## Effect of scruff stress on wild-type mouse plasma metabolites (Mus musculus)

Adult male wild-type mice, the controls in a study of the mdx model of Duchenne muscular dystrophy, were scruffed by hand for 30 seconds, a mild handling stress, and killed 30 minutes later. They were compared with mice killed without handling. EDTA plasma was taken by cardiac puncture and measured with a targeted negative-mode LC-MS panel.

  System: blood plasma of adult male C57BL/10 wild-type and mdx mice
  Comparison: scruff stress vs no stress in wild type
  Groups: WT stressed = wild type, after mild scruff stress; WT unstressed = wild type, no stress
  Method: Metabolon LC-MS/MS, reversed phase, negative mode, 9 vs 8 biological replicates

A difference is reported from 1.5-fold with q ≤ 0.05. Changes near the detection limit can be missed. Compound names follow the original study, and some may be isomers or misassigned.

Of 26 compounds compared, 1 was higher and none lower in “WT stressed” than in “WT unstressed”.

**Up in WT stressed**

| name | fold change | consistent replicates | q |
| --- | --- | --- | --- |
| 3-Methyl-2-oxopentanoic acid | 1.9-fold | 9/9 | 0.04 |

3-Methyl-2-oxopentanoate is the keto acid formed when isoleucine is transaminated, the first step in its breakdown.